Beta-2 adrenergic receptor (ADRB2), Homo sapiens

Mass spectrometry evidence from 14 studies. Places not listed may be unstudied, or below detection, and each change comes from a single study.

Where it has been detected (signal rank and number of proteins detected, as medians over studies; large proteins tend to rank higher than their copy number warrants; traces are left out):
PC-3 cells  no. 6300 of 9000 (1 study)

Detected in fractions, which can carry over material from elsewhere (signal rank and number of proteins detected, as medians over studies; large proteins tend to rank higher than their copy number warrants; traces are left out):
OVCAR-8 cells, cell surface  no. 350 of 1300 (1 study)
N/TERT keratinocytes, cell surface  no. 590 of 2800 (1 study)

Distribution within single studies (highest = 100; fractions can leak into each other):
fractions of MDA-MB-231 cells: small extracellular vesicles 100, motile vesicles 61, blebbisomes 39, large extracellular vesicles 34

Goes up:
human LNCaP cells | compound T (48 h) vs DMSO | 1.6x (n=3)
human UM-Chor1 chordoma cells expressing Cas9 | TBXT-inhibiting DARPin D4 vs control DARPin E3_5, both with non-targeting sgRNA | quantified only in TBXT inhibition (n=3)
human UM-Chor1 chordoma cells expressing Cas9 | TBXT-inhibiting DARPin D4 vs control DARPin E3_5, both with IGFBP3 knockout | 5.2x (n=3)

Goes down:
human 22Rv1 prostate cancer cells vs human RWPE-1 benign prostate epithelial cells | 22Rv1 prostate cancer cells vs benign RWPE-1 cells, both in MEM | quantified only in RWPE-1 MEM (n=3)
human A431 epidermoid carcinoma cells | gefitinib (48 h) vs untreated, both with BCL6 siRNA | 1.5x (n=3)
human acute myeloid leukaemia cells | TGS1 knockdown vs control shRNA | 2.1x (n=3)
human PaTu-8902 pancreatic cancer cells | 5 uM brequinar (24 h) vs DMSO | 1.3x (n=3)
human PC3 prostate cancer cells vs human RWPE-1 benign prostate epithelial cells | PC3 prostate cancer cells vs benign RWPE-1 cells, both in MEM | 2.2x (n=3)

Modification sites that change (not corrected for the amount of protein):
S246 phosphorylation (P07550): human ACHN kidney cancer cells with RICTOR shRNA vs human ACHN kidney cancer cells with scrambled shRNA | RICTOR shRNA vs scrambled shRNA, both not irradiated | 2.8x lower (n=4)
S246 phosphorylation (P07550): washed blood platelets from healthy adult volunteers | CRP-XL (10 µg/ml, 5 min) vs resting | 2.2x higher (n=5)
S246 phosphorylation (P07550): human ML-1 cells | 10% serum (10 min) vs untreated | 1.6x higher (n=4)
S246 phosphorylation (P07550): human RPE1 epithelial cells | DYRK1B-SFB overexpression (doxycycline, 36 h) vs DYRK1B control line | 2.2x higher (n=2)
S246 phosphorylation (P07550): human skin-derived mast cells cultured from skin | SCF (8 min) vs untreated | 2.1x higher (n=3)